# UL78 – Protein UL78, Human cytomegalovirus

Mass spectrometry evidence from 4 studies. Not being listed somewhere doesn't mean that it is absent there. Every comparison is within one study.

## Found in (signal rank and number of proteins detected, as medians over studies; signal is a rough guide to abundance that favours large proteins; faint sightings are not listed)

- fibroblasts (Homo sapiens with Human betaherpesvirus 5) — no. 4100 of 6900 (1 study)
- HFFF-TERT fibroblasts (Homo sapiens with Human betaherpesvirus 5) — no. 4400 of 7800 (1 study)
- HFFF2 cells (Homo sapiens with Human betaherpesvirus 5) — no. 4300 of 6800 (1 study)
- fibroblasts (Homo sapiens with human cytomegalovirus) — no. 4300 of 6600 (1 study)

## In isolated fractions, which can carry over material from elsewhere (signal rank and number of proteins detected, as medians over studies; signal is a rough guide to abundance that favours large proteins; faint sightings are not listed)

- amniotic fluid, depleted of abundant proteins (Homo sapiens with Human cytomegalovirus) — no. 270 of 960 (1 study)